**MGAL_10B072540 (Ras-related protein Rab-1A), Mytilus galloprovincialis**

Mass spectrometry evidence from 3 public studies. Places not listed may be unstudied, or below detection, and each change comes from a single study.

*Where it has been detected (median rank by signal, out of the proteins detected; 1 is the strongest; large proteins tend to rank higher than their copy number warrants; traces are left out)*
• oocytes  #370 of 2700 (1 study)
• gill  #510 of 3600 (1 study)
• hemocytes  #340 of 1100 (1 study)